## rlmI, Ribosomal RNA large subunit methyltransferase I in Yersinia pestis

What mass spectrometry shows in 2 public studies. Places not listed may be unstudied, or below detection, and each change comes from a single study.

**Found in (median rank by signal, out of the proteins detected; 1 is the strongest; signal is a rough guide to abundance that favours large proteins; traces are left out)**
- cultured cells  rank 610 of 1600 (1 study)
- flea proventriculus (Yersinia pestis with Xenopsylla cheopis)  rank 880 of 1300 (1 study)

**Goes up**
- hdfR deletion vs wild type, grown at 37 °C, in Yersinia pestis KIM10+ grown in LB broth at 37 °C to mid-exponential phase: 1.6× (n=5)